**Mtus2 Microtubule associated scaffold protein 2, Rattus norvegicus**

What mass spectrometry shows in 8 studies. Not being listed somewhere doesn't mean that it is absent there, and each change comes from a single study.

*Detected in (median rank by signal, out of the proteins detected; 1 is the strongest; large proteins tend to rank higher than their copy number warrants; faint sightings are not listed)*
• heart | no. 2400 of 6700 (1 study)
• cerebellum molecular layer | no. 2900 of 5100 (1 study)
• cardiomyocytes | no. 2600 of 4000 (1 study)
• spinal cord | no. 4000 of 7100 (1 study)
• cerebellar white matter | no. 3300 of 4900 (1 study)
• right ventricle | no. 3600 of 5300 (1 study)
• hippocampus | no. 4600 of 8500 (2 studies, 4500 to 4700)
• left ventricle | no. 3700 of 5400 (1 study)

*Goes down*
• neonatal rat ventricular myocytes in culture; Tbx18 transduction vs GFP transduction: 1.4x (n=5)